Title: CD2BP2, CD2 antigen cytoplasmic tail-binding protein 2 in Homo sapiens (entries 1 to 228 of 684)

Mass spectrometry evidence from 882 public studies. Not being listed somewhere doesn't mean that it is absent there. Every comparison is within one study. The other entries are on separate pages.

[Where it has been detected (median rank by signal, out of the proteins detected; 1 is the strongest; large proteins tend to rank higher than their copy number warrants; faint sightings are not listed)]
* HCT-15 cells	rank 590 of 5900 (2 studies, 570 to 600)
* Flp-In T-REx 293 cells	rank 710 of 8300 (1 study)
* A375R cells	rank 690 of 5600 (1 study)
* cardiac microtissue	rank 580 of 3300 (1 study)
* HEK293 Flp-In cells	rank 930 of 8400 (1 study)
* EA.hy926 cells	rank 970 of 7900 (2 studies, 850 to 1100)
* placenta barrier model	rank 1000 of 7000 (1 study)
* colon cancer cells	rank 1000 of 6100 (1 study)
* B-ALL cells	rank 570 of 1800 (1 study)
* Flp-In 293 cells	rank 1300 of 7700 (1 study)
* 1321N1 cells	rank 1500 of 11000 (1 study)
* hESC-derived organoids	rank 1200 of 7200 (1 study)
* embryoid bodies	rank 1300 of 7200 (1 study)
* VL-17A cells	rank 1200 of 6100 (1 study)
* patient-derived tumoroids	rank 1300 of 6600 (1 study)
* RMG-1 cells	rank 780 of 2500 (1 study)
* SK-MEL-147 cells	rank 1400 of 8000 (1 study)
* BeWo b30 cells	rank 1000 of 4000 (1 study)
* 1BR3-hTERT cells	rank 1400 of 7400 (1 study)
* stem cell-derived islets	rank 1100 of 4700 (1 study)
* giant cell tumor of bone cells	rank 1400 of 7000 (1 study)
* OCI-Ly1 cells	rank 1500 of 7900 (1 study)
* melanoma	rank 1400 of 7300 (3 studies, 1400 to 3600)
* skin tumor	rank 1300 of 6500 (1 study)
* LP-1 cells	rank 1500 of 8100 (1 study)
* neural progenitor cells	rank 1400 of 6500 (4 studies, 890 to 1600)
* iPSC-derived midbrain progenitor cells	rank 1400 of 6700 (1 study)
* KYSE-270 cells	rank 1600 of 8300 (1 study)
* neural stem cells	rank 1600 of 8400 (2 studies, 1300 to 1900)
* SK-MEL-2 cells	rank 1400 of 6600 (1 study)
* A2780 cells	rank 1400 of 6100 (4 studies, 1100 to 1900)
* NT2 cells	rank 1400 of 6100 (2 studies, 1000 to 1800)
* Merkel cell carcinoma xenograft tumor (Homo sapiens with Mus musculus)	rank 1900 of 11000 (1 study)
* LX-2 cells	rank 1500 of 7300 (2 studies, 1500 to 1600)
* JHOC-5 cells	rank 1500 of 6900 (2 studies, 1100 to 1900)
* CD4+ T cells	rank 1600 of 7700 (2 studies, 1500 to 1700)
* medulloblastoma tumor	rank 1700 of 8300 (1 study)
* Ewing sarcoma xenograft tumors (Homo sapiens with Mus musculus)	rank 1400 of 5600 (1 study)
* MFM223 and MDA-MB-231 cells	rank 1500 of 6900 (1 study)
* A549-ACE2 cells (Homo sapiens with Severe acute respiratory syndrome-related coronavirus)	rank 1400 of 5700 (1 study)
* T-REx-293 cells	rank 1600 of 7100 (2 studies, 1200 to 1900)
* neural retina	rank 530 of 810 (1 study)
* pancreatic cancer cells	rank 1600 of 7000 (2 studies, 790 to 2500)
* OPM-2 cells	rank 1700 of 8100 (1 study)
* SH-SY5Y cells	rank 1700 of 7300 (14 studies, middle half 1300 to 2200)
* CHME3 cells	rank 1200 of 3800 (1 study)
* BLM cells	rank 1700 of 7700 (1 study)
* SNU-C5 cells (Homo sapiens with Escherichia coli)	rank 1900 of 9100 (1 study)
* SK-N-SH cells (Homo sapiens with Severe acute respiratory syndrome coronavirus 2)	rank 1400 of 4600 (1 study)
* PSN1 cells	rank 1900 of 8900 (1 study)
* OVCAR-3 cells	rank 1700 of 7300 (3 studies, 1100 to 2000)
* AC16 cells	rank 1600 of 6500 (2 studies, 1500 to 1700)
* NCI-H23 cells	rank 1500 of 5400 (2 studies, 1000 to 1900)
* Expi293F cells	rank 1200 of 3400 (1 study)
* lung adenocarcinoma cells	rank 1700 of 7100 (2 studies, 800 to 2600)
* EGI-1 cells	rank 1500 of 5800 (1 study)
* KM12 cells	rank 1700 of 6700 (1 study)
* ventricular zone	rank 1000 of 2600 (1 study)
* brain organoids (Homo sapiens with Oropouche virus)	rank 1500 of 5200 (1 study)
* SNU-C5 cells	rank 1800 of 8000 (1 study)
* telencephalic organoids	rank 1600 of 5900 (1 study)
* Jurkat cells	rank 1600 of 6000 (16 studies, middle half 1200 to 2300)
* medulloblastoma	rank 1800 of 7700 (2 studies, 1600 to 2000)
* LGG275 astrocytoma cells	rank 1500 of 5300 (1 study)
* NCI-H1568 cells	rank 1800 of 7200 (1 study)
* cancer cell lines	rank 1800 of 6900 (2 studies, 1700 to 1900)
* MCF-7 cells	rank 1500 of 4700 (27 studies, middle half 1200 to 1900)
* H460 cells	rank 1500 of 4800 (2 studies, 1400 to 1600)
* KBM-7 cells	rank 1900 of 7500 (1 study)
* synovial fibroblasts	rank 1000 of 2200 (1 study)
* IMR-90 cells	rank 1900 of 7500 (1 study)
* double-positive cells	rank 1700 of 5800 (1 study)
* neurons	rank 1700 of 5800 (1 study)
* H1299 cells	rank 1900 of 7300 (3 studies, 1300 to 2100)
* MEL202 R625G-DEG cells	rank 2000 of 7900 (1 study)
* A549-ACE2 cells (Homo sapiens with Severe acute respiratory syndrome coronavirus 2)	rank 1700 of 5700 (3 studies, 1400 to 1700)
* EBC-1 cells	rank 1600 of 5000 (2 studies, 1100 to 2100)
* mobilized peripheral blood CD34+ cells	rank 2000 of 8300 (1 study)
* mammary xenograft tumor (Homo sapiens with Mus musculus)	rank 2000 of 8100 (1 study)
* OMM2.3 cells	rank 1300 of 3300 (1 study)
* LPS141 cells	rank 1800 of 6600 (1 study)
* HEK293 cells	rank 1800 of 6000 (44 studies, middle half 1200 to 2100)
* A549-ACE2 cells	rank 1700 of 5700 (3 studies, 1400 to 1800)
* SU.86.86 cells	rank 2000 of 7900 (1 study)
* LN-18 cells	rank 1100 of 2300 (1 study)
* MOLT-4 cells	rank 1700 of 5600 (2 studies, 1100 to 2300)
* HL-60 cells	rank 1700 of 5500 (4 studies, 730 to 3600)
* K562 cells	rank 1800 of 6200 (20 studies, middle half 1700 to 2200)
* CD8+ CAR-T cells	rank 1900 of 6400 (1 study)
* SNU-387 cells	rank 1900 of 6300 (2 studies, 1700 to 2100)
* SCC13 cells	rank 1500 of 4400 (1 study)
* Huh7 cells	rank 2000 of 7300 (10 studies, middle half 1700 to 2400)
* lymphoma cell lines	rank 2200 of 9100 (1 study)
* DAOY cells	rank 1800 of 5900 (2 studies, 1200 to 2400)
* MIA PaCa-2 cells	rank 1700 of 5200 (11 studies, middle half 1400 to 2200)
* 451Lu cells	rank 1500 of 4000 (1 study)
* SK-BR-3 cells	rank 1800 of 5700 (2 studies, 980 to 2600)
* dermal microvascular endothelial cells	rank 1900 of 6700 (2 studies, 1600 to 2300)
* MAST109 cells	rank 2200 of 8700 (1 study)
* SCC61 cells	rank 1400 of 3300 (1 study)
* NCI-H2030 cells	rank 1800 of 5600 (2 studies, 1500 to 2000)
* spleen	rank 1400 of 3200 (1 study)
* Hep3B2.1-7 cells	rank 1900 of 6600 (1 study)
* SK-MEL-28 cells	rank 2000 of 7000 (2 studies, 1700 to 2300)
* MNT-1 cells	rank 1800 of 5800 (2 studies, 1100 to 2600)
* WM-266-4 cells	rank 1200 of 2500 (1 study)
* HaCaT cells	rank 2000 of 7100 (4 studies, 900 to 2900)
* HEK293T cells	rank 1800 of 5400 (43 studies, middle half 1300 to 2200)
* H441 cells	rank 2100 of 7700 (2 studies, 2000 to 2300)
* HT-29 cells	rank 2300 of 9100 (3 studies, 1300 to 3200)
* RC-K8 cells	rank 2200 of 7800 (1 study)
* Mast97 cells	rank 2300 of 8700 (1 study)
* LS180 cells	rank 2600 of 11000 (1 study)
* BJ-5ta cells	rank 2000 of 6400 (1 study)
* Panc-1 cells	rank 2000 of 6600 (5 studies, 1400 to 2500)
* HSC-6 cells	rank 1400 of 3200 (1 study)
* GSC456 glioblastoma stem cells	rank 2100 of 7000 (1 study)
* RPMI-8226 cells	rank 2000 of 6200 (2 studies, 1700 to 2300)
* TIG-3 cells	rank 2000 of 6700 (1 study)
* osteosarcoma cells	rank 2100 of 7100 (1 study)
* MM.1S cells	rank 1900 of 5600 (8 studies, middle half 1500 to 2100)
* ABC-1 cells	rank 1400 of 3300 (1 study)
* naive pluripotent stem cells	rank 1700 of 4300 (1 study)
* iPSC-derived podocytes	rank 1500 of 3400 (1 study)
* OV231 cells	rank 2200 of 7200 (1 study)
* QBI-293 cells	rank 2100 of 7000 (1 study)
* SW1990 cells	rank 2100 of 7000 (1 study)
* AMO-1 cells	rank 1600 of 3900 (2 studies, 1600 to 1700)
* BEAS-2B cells	rank 1900 of 5200 (2 studies, 1700 to 2100)
* stem cell-derived cerebral organoids	rank 1900 of 5600 (1 study)
* SK-N-BE(2) cells	rank 2100 of 6600 (2 studies, 1300 to 2900)
* A549 cells (Homo sapiens with Simian adenovirus Y25 with Severe acute respiratory syndrome coronavirus 2)	rank 2100 of 6400 (1 study)
* PEO1 cells	rank 2100 of 6300 (1 study)
* epithelial cells	rank 1400 of 2900 (1 study)
* AML blasts	rank 2000 of 5800 (2 studies, 1600 to 2400)
* HUVEC-CS cells	rank 2000 of 5900 (1 study)
* BT-474 cells	rank 2000 of 5800 (4 studies, 1100 to 2600)
* NCI-H1975 cells	rank 2300 of 7900 (1 study)
* SW620 cells	rank 2100 of 6700 (4 studies, 1900 to 2200)
* MV4-11 cells	rank 2100 of 6300 (6 studies, 1500 to 3300)
* cortical plate	rank 1300 of 2600 (1 study)
* SW1463 cells	rank 2400 of 8600 (1 study)
* bone marrow mesenchymal stem cells	rank 2200 of 7100 (1 study)
* kidney tubules	rank 1900 of 5000 (1 study)
* U251 cells	rank 2000 of 5400 (3 studies, 1700 to 3000)
* A549 cells (Homo sapiens with Severe acute respiratory syndrome coronavirus 2)	rank 2100 of 6000 (2 studies, 1300 to 2800)
* Huh7 xenograft tumor (Homo sapiens with Mus musculus)	rank 1800 of 4400 (1 study)
* TT cells	rank 2400 of 8100 (1 study)
* U-87 MG cells	rank 2400 of 7900 (2 studies, 2100 to 2700)
* T47D cells	rank 1900 of 5200 (6 studies, 880 to 3900)
* aortic smooth muscle cells	rank 1900 of 5300 (1 study)
* leukemic stem/progenitor cells	rank 2400 of 7800 (1 study)
* U2OS cells	rank 2200 of 6700 (12 studies, middle half 2000 to 2700)
* A375 cells	rank 2100 of 6000 (13 studies, middle half 1800 to 2400)
* HAP1 cells	rank 2300 of 7100 (10 studies, middle half 1500 to 2800)
* SUP-T1 cells	rank 1400 of 2700 (2 studies)
* H9 embryonic stem cells	rank 1800 of 4600 (1 study)
* KARPAS-45 cells	rank 1600 of 3400 (1 study)
* chronic lymphocytic leukemia cells	rank 1700 of 4000 (2 studies, 1500 to 1900)
* IGROV1 cells	rank 2000 of 5200 (1 study)
* SaOS-2 cells	rank 2000 of 5400 (2 studies, 490 to 3500)
* A549 cells (Homo sapiens with Human adenovirus C serotype 5)	rank 2000 of 5600 (1 study)
* 22Rv1 cells	rank 2000 of 5100 (8 studies, middle half 1200 to 2800)
* AGS cells	rank 2000 of 5300 (3 studies, 1000 to 2100)
* luminal progenitor cells	rank 2100 of 5800 (1 study)
* intestine	rank 1400 of 2600 (1 study)
* hTERT RPE-1 cells	rank 2400 of 7800 (2 studies, 1900 to 2900)
* iPSC-derived neuronal cells	rank 2400 of 7600 (1 study)
* A431 cells	rank 2400 of 7900 (3 studies, 1600 to 5300)
* AC16 cells (Homo sapiens with Severe acute respiratory syndrome coronavirus 2)	rank 1800 of 4400 (1 study)
* cultured cancer cells	rank 2500 of 8300 (1 study)
* peripheral blood AML blasts	rank 2100 of 5500 (1 study)
* AsPC-1 cells	rank 2000 of 5300 (2 studies, 1900 to 2100)
* pelvis	rank 2000 of 5400 (1 study)
* articular chondrocytes	rank 2400 of 7200 (1 study)
* CCRF-CEM cells	rank 1700 of 3600 (1 study)
* colon organoids	rank 2400 of 7500 (1 study)
* RD cells	rank 2500 of 7700 (2 studies, 2400 to 2500)
* OV81.2 cells	rank 2400 of 7200 (1 study)
* SW480 cells	rank 2300 of 6900 (7 studies, 480 to 3600)
* anterior lens capsule	rank 2100 of 5500 (1 study)
* MD55A3 cells	rank 2500 of 7700 (1 study)
* HEK293A cells	rank 1900 of 4400 (1 study)
* astrocytes	rank 1800 of 4000 (3 studies, 1100 to 2900)
* jejunal enteroids	rank 2300 of 6700 (1 study)
* HSB-2 cells	rank 1600 of 3300 (1 study)
* breast tumor	rank 1900 of 4600 (5 studies, 1200 to 2900)
* HMC3 cells	rank 2600 of 8100 (2 studies, 1900 to 3200)
* 1411H cells	rank 1300 of 2100 (1 study)
* BT-549 cells	rank 2200 of 5900 (4 studies, 1000 to 4100)
* trophoblast stem cells	rank 2100 of 5200 (2 studies, 1800 to 2300)
* CD34+ bone marrow cells	rank 1800 of 4100 (1 study)
* bone marrow stromal stem cells	rank 1700 of 3700 (1 study)
* GAMG cells	rank 2500 of 7400 (1 study)
* HGEK-16 gingival keratinocytes (Homo sapiens with Aggregatibacter actinomycetemcomitans)	rank 1700 of 3300 (1 study)
* KCNR cells	rank 2700 of 8700 (1 study)
* Huh7 cells (Homo sapiens with MERS coronavirus)	rank 2400 of 6900 (1 study)
* CaOV3 cells	rank 2000 of 5000 (1 study)
* DKFZ-BT66 cells	rank 2200 of 5700 (1 study)
* WM239A cells	rank 2400 of 7200 (1 study)
* HGEK-16 gingival keratinocytes	rank 1600 of 3100 (1 study)
* neural stem cell spheroids	rank 1500 of 2600 (1 study)
* foreskin fibroblasts	rank 2500 of 7200 (1 study)
* HepG2 cells	rank 2200 of 5800 (19 studies, middle half 1700 to 3000)
* pluripotent stem cells	rank 2200 of 5600 (1 study)
* RKO cells	rank 2300 of 6100 (6 studies, 1700 to 2900)
* skin fibroblasts	rank 2100 of 5000 (4 studies, 1200 to 2500)
* Calu-3 cells	rank 2500 of 7400 (2 studies, 2000 to 3100)
* CD4+CCR6+ T cells	rank 2100 of 5000 (1 study)
* ALL-SIL cells	rank 1700 of 3300 (1 study)
* JJN-3 cells	rank 2700 of 8400 (1 study)
* K029A cells	rank 2400 of 6600 (1 study)
* Hs 578T cells	rank 2200 of 5600 (2 studies, 1500 to 2900)
* induced pluripotent stem cells	rank 2600 of 7700 (15 studies, middle half 2000 to 3200)
* T24 cells	rank 2000 of 4400 (4 studies, 1300 to 2600)
* THP-1 cells	rank 2300 of 6000 (11 studies, middle half 2100 to 2400)
* A549 cells (Homo sapiens with Influenza A virus)	rank 2500 of 7100 (4 studies, 1400 to 3300)
* A549 cells	rank 2400 of 6500 (24 studies, middle half 1900 to 2600)
* OVCAR-8 cells	rank 2400 of 6300 (2 studies, 1800 to 2900)
* NCI-H929 cells	rank 2700 of 8500 (1 study)
* P12-ICHIKAWA cells	rank 1700 of 3300 (1 study)
* pelvis bone marrow	rank 2200 of 5500 (1 study)
* H1975 cells	rank 1600 of 3000 (1 study)
* fibroblasts (Homo sapiens with human cytomegalovirus)	rank 2400 of 6600 (1 study)
* TEX cells	rank 2500 of 6800 (1 study)
* Caki-2 cells	rank 1700 of 3300 (1 study)
* neuroepithelial stem cells	rank 1700 of 3200 (1 study)
* SNU-423 cells	rank 2400 of 6600 (1 study)